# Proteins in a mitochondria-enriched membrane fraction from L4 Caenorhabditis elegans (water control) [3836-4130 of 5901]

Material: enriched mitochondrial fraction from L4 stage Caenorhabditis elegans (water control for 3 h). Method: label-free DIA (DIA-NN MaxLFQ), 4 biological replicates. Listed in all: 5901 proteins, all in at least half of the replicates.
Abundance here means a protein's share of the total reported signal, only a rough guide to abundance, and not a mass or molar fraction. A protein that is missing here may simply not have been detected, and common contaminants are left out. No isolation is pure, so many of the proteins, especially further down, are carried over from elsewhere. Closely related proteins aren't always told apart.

3836. R12B2.2 | 13 ppm
3837. F21H11.2a – Fry_C domain-containing protein | 13 ppm
3838. T02E9.2b – Ground-like domain-containing protein | 13 ppm
3839. ZC416.6a – Leuk-A4-hydro_C domain-containing protein | 13 ppm
3840. ppfr-1 – Serine/threonine-protein phosphatase 4 regulatory subunit 1 | 13 ppm
3841. ZK973.1 – S1 motif domain-containing protein | 13 ppm
3842. best-24 – Bestrophin homolog 24 | 13 ppm
3843. ndc-80 – Kinetochore protein ndc-80 | 13 ppm
3844. ZC434.9a – ShKT domain-containing protein | 13 ppm
3845. lin-23 – F-box/WD repeat-containing protein lin-23 | 13 ppm
3846. F58B3.7 – Splicing factor 45 | 13 ppm
3847. C53B4.4a | 13 ppm
3848. F10C2.4 – DNA polymerase delta catalytic subunit | 13 ppm
3849. ddp-1 – Mitochondrial import inner membrane translocase subunit Tim8 | 13 ppm
3850. inx-17 – Innexin-17 | 13 ppm
3851. Y41D4B.16 | 13 ppm
3852. C41G7.1b – Tudor domain-containing protein | 13 ppm
3853. C05A9.1a | 13 ppm
3854. atg-2 – Autophagy-related protein 2 | 13 ppm
3855. C26D10.5a | 13 ppm
3856. efa-6 – Exchange factor for Arf-6 | 13 ppm
3857. K07A12.4a – Tr-type G domain-containing protein | 13 ppm
3858. F15B10.2a | 13 ppm
3859. Y50E8A.4a – Septin-type G domain-containing protein | 13 ppm
3860. Y39E4B.7a – Palmitoyltransferase | 13 ppm
3861. ndx-9 – NAD-capped RNA hydrolase ndx-9 | 13 ppm
3862. F29B9.1 – Protein-lysine N-methyltransferase CELE_F29B9.1 | 13 ppm
3863. T24B8.7a – Ubiquitin carboxyl-terminal hydrolase | 13 ppm
3864. F36D4.3a – Dilute domain-containing protein | 13 ppm
3865. ula-1 – NEDD8-activating enzyme E1 regulatory subunit | 13 ppm
3866. ZK1098.11 – Protein NATD1 | 13 ppm
3867. dsbn-1 – Dysbindin protein homolog | 13 ppm
3868. cyn-8 – Peptidyl-prolyl cis-trans isomerase 8 | 13 ppm
3869. Y106G6D.7 | 13 ppm
3870. dpf-6 – Dipeptidyl peptidase family member 6 | 13 ppm
3871. emb-30 – Abnormal embryogenesis protein 30 | 13 ppm
3872. madd-3 – Probable dual specificity protein kinase madd-3 | 13 ppm
3873. C44H4.4 – Chorein N-terminal domain-containing protein | 13 ppm
3874. ZK470.5a | 13 ppm
3875. T07D3.9a | 13 ppm
3876. T11B7.3a – Col_cuticle_N domain-containing protein | 13 ppm
3877. F26F4.12 – Ankyrin_rpt-contain_dom domain-containing protein | 13 ppm
3878. smg-9 – Nonsense-mediated mRNA decay factor SMG9 | 13 ppm
3879. T10H10.2 – Sulfhydryl oxidase | 13 ppm
3880. F35B12.9 | 13 ppm
3881. rbg-1 – Rab3 GTPase-activating protein catalytic subunit | 13 ppm
3882. C28C12.4 – DUF148 domain-containing protein | 13 ppm
3883. Y66D12A.23 – AA_TRNA_LIGASE_II domain-containing protein | 13 ppm
3884. C18H9.6 – Uncharacterized protein C18H9.6 | 13 ppm
3885. F35C5.5a – VWFA domain-containing protein | 12 ppm
3886. F33H2.8a | 12 ppm
3887. Y37A1B.7 | 12 ppm
3888. C34C12.6 – CRAL-TRIO domain-containing protein C34C12.6 | 12 ppm
3889. K11E4.4a | 12 ppm
3890. F56C9.6a | 12 ppm
3891. Y53F4B.33 | 12 ppm
3892. ccm-3 – Programmed cell death protein 10 homolog | 12 ppm
3893. D1054.14 – Pre-mRNA-splicing factor 38 | 12 ppm
3894. VF11C1L.1a – 1-phosphatidylinositol-3-phosphate 5-kinase | 12 ppm
3895. gld-3 – Defective in germ line development protein 3 | 12 ppm
3896. F42A10.6 | 12 ppm, seen in 2 of 4
3897. R08E5.3 – Methyltranfer_dom domain-containing protein | 12 ppm
3898. fli-1 – Protein flightless-1 homolog | 12 ppm
3899. sta-1 – Signal transducer and activator of transcription 1 | 12 ppm
3900. npp-5 – Nuclear pore complex protein 5 | 12 ppm
3901. F56A6.1a – Piwi-like protein | 12 ppm
3902. Y87G2A.6 – PPIase cyclophilin-type domain-containing protein | 12 ppm
3903. hyl-1 – Ceramide synthase hyl-1 | 12 ppm
3904. Y47D3A.15 – AMPKBI domain-containing protein | 12 ppm
3905. mdt-15 – Mediator of RNA polymerase II transcription subunit 15 | 12 ppm
3906. D2085.5k | 12 ppm
3907. F26F2.7 – Protein TAPT1 homolog | 12 ppm
3908. C16A3.6 – Protein MAK16 homolog | 12 ppm
3909. C34C6.6a – TPR_REGION domain-containing protein | 12 ppm
3910. hmg-3 – FACT complex subunit ssrp1-B | 12 ppm
3911. C06C3.1a – PRKG1_interact domain-containing protein | 12 ppm
3912. cam-1 – Tyrosine-protein kinase receptor cam-1 | 12 ppm
3913. ptp-2 – Tyrosine-protein phosphatase non-receptor type ptp-2 | 12 ppm
3914. samp-1 – Transmembrane protein 201 homolog | 12 ppm
3915. F13G3.10a – HYPK_UBA domain-containing protein | 12 ppm
3916. rtcb-1 – RNA-splicing ligase RtcB homolog | 12 ppm
3917. lin-26 – Transcription factor lin-26 | 12 ppm
3918. sir-2.1 – NAD-dependent protein deacetylase sir-2.1 | 12 ppm
3919. Y46G5A.1a – Rab-GAP TBC domain-containing protein | 12 ppm
3920. Y66D12A.8a – STING ER exit protein | 12 ppm
3921. Y38F2AR.5a | 12 ppm
3922. W04G3.1a | 12 ppm
3923. Y24F12A.1a | 12 ppm
3924. dhp-1 – Dihydropyrimidinase 1 | 12 ppm
3925. F32A7.4a | 12 ppm
3926. B0218.6a – clec family, C-type lectin | 12 ppm, seen in 3 of 4
3927. cyk-3 – Ubiquitin carboxyl-terminal hydrolase cyk-3 | 12 ppm
3928. Y71G12B.9a | 12 ppm
3929. exos-4.1 – Putative exosome complex component RRP41 | 12 ppm
3930. T16G1.10a – D-aminoacyl-tRNA deacylase | 12 ppm, seen in 3 of 4
3931. F56A8.9 | 12 ppm
3932. Y47G6A.7a – TPT domain-containing protein | 12 ppm
3933. Y47G6A.5a – Tyrosine-protein kinase | 12 ppm
3934. pfas-1 – Probable phosphoribosylformylglycinamidine synthase | 12 ppm
3935. drl-1 – Protein drl-1 | 12 ppm
3936. C53H9.3 | 12 ppm
3937. F40F8.1 – UMP-CMP kinase 2 | 12 ppm
3938. hse-5 – D-glucuronyl C5-epimerase | 12 ppm
3939. sphk-1 – Sphingosine kinase 1 | 12 ppm
3940. C07G1.8 – Glutaredoxin domain-containing protein | 12 ppm
3941. egl-8 – 1-phosphatidylinositol 4,5-bisphosphate phosphodiesterase beta egl-8 | 12 ppm
3942. K03E5.2a | 12 ppm
3943. ZK1248.3a | 12 ppm
3944. F11A10.8 – Cleavage and polyadenylation specificity factor subunit 4 | 12 ppm
3945. H41C03.3 | 12 ppm
3946. F53G2.7 – CDK-activating kinase assembly factor MAT1 | 12 ppm
3947. ttm-5 – Putative sphingolipid delta(4)-desaturase/C4-monooxygenase | 12 ppm
3948. Y18D10A.6a – Sodium\/hydrogen exchanger | 12 ppm
3949. F13H10.3 – Sodium-coupled neutral amino acid transporter 9 homolog | 12 ppm
3950. tns-1 – Tensin homolog | 12 ppm
3951. F35H8.5a | 12 ppm
3952. Y105E8A.8 | 12 ppm, seen in 3 of 4
3953. gba-3 – Putative glucosylceramidase 3 | 12 ppm
3954. efr-3 – Protein EFR3 homolog | 12 ppm
3955. M01B12.4a | 12 ppm
3956. ikke-1 – Inhibitor of nuclear factor kappa-B kinase epsilon subunit homolog 1 | 12 ppm
3957. F35H12.5 – Uncharacterized protein F35H12.5 | 12 ppm
3958. Y62E10A.11 – Putative guanine nucleotide exchange factor MSS4 homolog | 12 ppm
3959. T01H3.3 | 12 ppm
3960. C36B1.1c – Endostatin domain-containing protein | 12 ppm
3961. K10D11.1 – CUB_2 domain-containing protein | 12 ppm
3962. C52D10.3b – DUF4140 domain-containing protein | 12 ppm
3963. Y76B12C.2 | 12 ppm
3964. D1069.3b | 12 ppm
3965. F36G3.2 – Uncharacterized protein F36G3.2 | 12 ppm
3966. T01D1.2a – RRM domain-containing protein | 12 ppm
3967. D1043.1 – Integrator complex subunit 7 | 12 ppm
3968. C34E11.1 – ENTH domain-containing protein | 12 ppm
3969. F26G1.5 – DB domain-containing protein | 12 ppm
3970. Y48C3A.16 – Peptidyl-prolyl cis-trans isomerase | 12 ppm
3971. C03A7.11 – Glucuronosyltransferase | 12 ppm
3972. C06H2.3b – Glucosamine 6-phosphate N-acetyltransferase | 12 ppm
3973. C56A3.5 | 12 ppm
3974. daf-25 – Dauer abnormal formation protein 25 | 12 ppm
3975. Y57A10A.25 | 12 ppm
3976. F18C5.10 | 12 ppm
3977. homt-1 – Alpha N-terminal protein methyltransferase 1 | 12 ppm
3978. gst-4 – Glutathione S-transferase 4 | 12 ppm
3979. rtel-1 – Regulator of telomere elongation helicase 1 homolog | 12 ppm
3980. dnj-5 – DnaJ homolog dnj-5 | 12 ppm
3981. unc-94 – Tropomodulin | 12 ppm
3982. hsp-16.1 – Heat shock protein Hsp-16.1/Hsp-16.11 | 12 ppm
3983. Y41E3.8a | 12 ppm
3984. Y76A2A.1 | 12 ppm
3985. tfbm-1 – Dimethyladenosine transferase 1, mitochondrial | 12 ppm
3986. hipr-1 – Huntington interacting protein related 1 | 12 ppm
3987. Y69H2.14 – Col_cuticle_N domain-containing protein | 12 ppm
3988. R07B7.8 – Lipase_GDSL domain-containing protein | 12 ppm
3989. C14B9.8 – Probable phosphorylase b kinase regulatory subunit alpha | 12 ppm
3990. npp-14 – Nuclear pore complex protein 14 | 12 ppm
3991. C30G12.7 – PUM-HD domain-containing protein | 12 ppm
3992. Y75B7AL.4a – Rho-GAP domain-containing protein | 12 ppm
3993. R03G5.5a – Glutathione peroxidase | 12 ppm
3994. rcan-1 – Calcipressin-like protein | 12 ppm
3995. gld-4 – Poly(A) RNA polymerase gld-4 | 12 ppm
3996. vav-1 – Protein vav-1 | 12 ppm
3997. C24G6.3 – MMS19 nucleotide excision repair protein | 12 ppm
3998. W09G3.2 – E3 ubiquitin-protein transferase MAEA | 12 ppm
3999. rnp-6 – Poly(U)-binding-splicing factor rnp-6 | 12 ppm
4000. sec-15 – Exocyst complex component 6 | 12 ppm
4001. E01A2.4 – Nkap_C domain-containing protein | 12 ppm
4002. cox-16 – Cytochrome c oxidase assembly protein COX16 homolog, mitochondrial | 12 ppm
4003. F42G9.5a – Aldedh domain-containing protein | 12 ppm
4004. C46F2.1 | 12 ppm
4005. vps-53 – Vacuolar protein sorting-associated protein 53 homolog | 12 ppm
4006. T19B10.3 – Beta-galactosidase | 12 ppm
4007. Y54F10AR.2 | 12 ppm
4008. F52D10.1 | 12 ppm
4009. C32H11.11 – DUF148 domain-containing protein | 12 ppm
4010. T10B10.8 | 12 ppm, seen in 3 of 4
4011. B0414.7a – Protein kinase domain-containing protein | 12 ppm
4012. C01F1.5 | 12 ppm
4013. T25E12.5 | 12 ppm
4014. T14B4.1 – SpoU_methylase domain-containing protein | 12 ppm
4015. Y39B6A.36 – General transcription factor IIF subunit 2 | 12 ppm
4016. Y11D7A.3a | 12 ppm, seen in 2 of 4
4017. B0464.6 – Uncharacterized protein B0464.6 | 12 ppm
4018. C16C10.2 – Probable U3 small nucleolar RNA-associated protein 11 | 12 ppm
4019. pkc-1 – Protein kinase C-like 1B | 12 ppm
4020. pri-1 – DNA primase small subunit | 12 ppm
4021. F52H2.2a | 12 ppm
4022. rnr-2 – Ribonucleoside-diphosphate reductase small chain | 12 ppm
4023. F26E4.3 – Uncharacterized peptidase C1-like protein F26E4.3 | 12 ppm
4024. F01G4.4a | 12 ppm
4025. cpsf-2 – Probable cleavage and polyadenylation specificity factor subunit 2 | 12 ppm
4026. F49E7.2 | 11 ppm
4027. mom-5 – Protein mom-5 | 11 ppm, seen in 3 of 4
4028. C32F10.4 | 11 ppm
4029. R06C1.2 | 11 ppm
4030. ger-1 – GDP-L-fucose synthase | 11 ppm
4031. emb-27 – Cell division cycle protein 16 homolog | 11 ppm
4032. mat-2 – Anaphase-promoting complex subunit 1 | 11 ppm
4033. vps-39 – Vacuolar protein sorting-associated protein 39 homolog | 11 ppm
4034. pbo-5 – Proton-gated ion channel subunit pbo-5 | 11 ppm, seen in 3 of 4
4035. F29A7.6 – Protein F29A7.6 | 11 ppm
4036. F16H11.5 | 11 ppm
4037. Y59H11AR.2a – Cation-transporting ATPase | 11 ppm
4038. trr-1 – Transcription-associated protein 1 | 11 ppm
4039. orc-2 – Origin recognition complex subunit 2 | 11 ppm
4040. C09D4.4a – DUF676 domain-containing protein | 11 ppm
4041. D1025.2 – Glycine cleavage system H protein | 11 ppm
4042. C26F1.2 – Cytochrome P450 family | 11 ppm
4043. R11E3.7a | 11 ppm
4044. F41G3.6 | 11 ppm
4045. Y48E1B.14 – PXA domain-containing protein | 11 ppm
4046. Y75B8A.26 | 11 ppm
4047. mau-2 – Maternal uncoordinated protein 2 | 11 ppm
4048. F09G2.8 – Probable phospholipase D F09G2.8 | 11 ppm
4049. daf-1 – Cell surface receptor daf-1 | 11 ppm
4050. F26F4.9a – Glutaredoxin domain-containing protein | 11 ppm
4051. sec-3 – Exocyst complex component 1 | 11 ppm
4052. ZC101.2d – Basement membrane proteoglycan | 11 ppm
4053. C14B1.3 | 11 ppm
4054. pxn-2 – Peroxidasin homolog pxn-2 | 11 ppm
4055. Y47G6A.9 | 11 ppm
4056. atg-5 – Autophagy-related protein 5 | 11 ppm
4057. R13A5.1d – PKD_channel domain-containing protein | 11 ppm
4058. C27H5.2c – TDP43_N domain-containing protein | 11 ppm
4059. dhp-2 – Dihydropyrimidinase 2 | 11 ppm, seen in 3 of 4
4060. E03E2.1 – Cytochrome P450 family | 11 ppm
4061. gpa-7 – Guanine nucleotide-binding protein alpha-7 subunit | 11 ppm
4062. uba-2 – SUMO-activating enzyme subunit uba-2 | 11 ppm
4063. dohh-1 – Deoxyhypusine hydroxylase | 11 ppm
4064. pfd-4 – Probable prefoldin subunit 4 | 11 ppm
4065. F54C9.9 – Protein KRI1 homolog | 11 ppm
4066. Y111B2A.4a | 11 ppm
4067. T23F2.13 | 11 ppm
4068. ZK809.7 – RING-type domain-containing protein | 11 ppm
4069. Y71D11A.2 | 11 ppm
4070. T01G5.2 – UDP-glucuronosyltransferase | 11 ppm
4071. parp-1 – Poly [ADP-ribose] polymerase 1 | 11 ppm
4072. H14N18.3 | 11 ppm
4073. R06F6.8 – Guanine nucleotide exchange factor subunit R06F6.8 | 11 ppm
4074. Y45F3A.9 – SpoU_sub_bind domain-containing protein | 11 ppm
4075. F40B5.2 – Putative metallophosphoesterase F40B5.2 | 11 ppm
4076. hrdl-1 – E3 ubiquitin-protein ligase hrd-like protein 1 | 11 ppm
4077. nhr-69 – Nuclear hormone receptor family member nhr-69 | 11 ppm
4078. F17C8.9 – Aspartate dehydrogenase domain-containing protein | 11 ppm
4079. tceb-3 – Transcription elongation factor B polypeptide 3 | 11 ppm
4080. sao-1 – Suppressor of aph-1 | 11 ppm
4081. C08B11.9 – Uncharacterized protein C08B11.9 | 11 ppm
4082. pri-2 – DNA primase large subunit | 11 ppm
4083. cel-1 – mRNA-capping enzyme | 11 ppm
4084. mdt-18 – Mediator of RNA polymerase II transcription subunit 18 | 11 ppm, seen in 3 of 4
4085. D2045.8 – BTB domain-containing protein | 11 ppm
4086. Y71F9B.16a – J domain-containing protein | 11 ppm
4087. mdt-30 – Glutamine/asparagine-rich protein mdt-30 | 11 ppm
4088. B0024.10 – TUG-UBL1 domain-containing protein | 11 ppm
4089. ced-1 – Cell death abnormality protein 1 | 11 ppm
4090. F54D5.11 – Transcription initiation factor IIE subunit beta | 11 ppm
4091. F20D6.11 – Rieske domain-containing protein | 11 ppm
4092. C31H2.1a – Rab-GAP TBC domain-containing protein | 11 ppm
4093. Y6D1A.1 | 11 ppm
4094. F46G11.3 – Protein kinase domain-containing protein | 11 ppm
4095. Y56A3A.3 | 11 ppm, seen in 3 of 4
4096. C03H5.3a | 11 ppm
4097. F55A11.6a – GST C-terminal domain-containing protein | 11 ppm
4098. F26E4.4 | 11 ppm
4099. F17H10.1 | 11 ppm
4100. F35A5.1 | 11 ppm
4101. T08A9.1 – ATG11 domain-containing protein | 11 ppm
4102. F54F2.7 – Uncharacterized protein F54F2.7 | 11 ppm
4103. Y51F10.11 | 11 ppm
4104. Y34D9A.7a – PSP domain-containing protein | 11 ppm
4105. Y47D3A.29 – DNA polymerase | 11 ppm
4106. C48E7.3 | 11 ppm
4107. Y62F5A.9 | 11 ppm
4108. C12D12.1a | 11 ppm
4109. ZC449.3a – Protein kinase domain-containing protein | 11 ppm
4110. F41C6.5 – Col_cuticle_N domain-containing protein | 11 ppm
4111. inx-3 – Innexin-3 | 11 ppm, seen in 3 of 4
4112. glc-1 – Glutamate-gated chloride channel alpha | 11 ppm
4113. kin-18 – Serine/threonine-protein kinase SULU | 11 ppm
4114. W06A7.2a | 11 ppm, seen in 3 of 4
4115. W07A8.3a – J domain-containing protein | 11 ppm
4116. col-39 – Cuticle collagen 39 | 11 ppm
4117. T04D1.4 | 11 ppm
4118. wrn-1 – ATP-dependent helicase wrn-1 | 11 ppm
4119. Y77E11A.7a | 11 ppm
4120. B0303.11 – Solute carrier family 12 protein B0303.11 | 11 ppm
4121. T24G10.2 – SWIB\/MDM2 domain-containing protein | 11 ppm
4122. C55B7.5 | 11 ppm
4123. pho-1 – Intestinal acid phosphatase | 11 ppm
4124. T05A10.3 | 11 ppm
4125. ari-1.1 – E3 ubiquitin-protein ligase ari-1.1 | 11 ppm
4126. glod-4 – Glyoxalase 1 | 11 ppm
4127. F19C6.2 – Uncharacterized protein F19C6.2 | 11 ppm
4128. Y51H7C.7 | 11 ppm
4129. Y111B2A.8a | 11 ppm
4130. eri-1 – 3'-5' exonuclease eri-1 | 11 ppm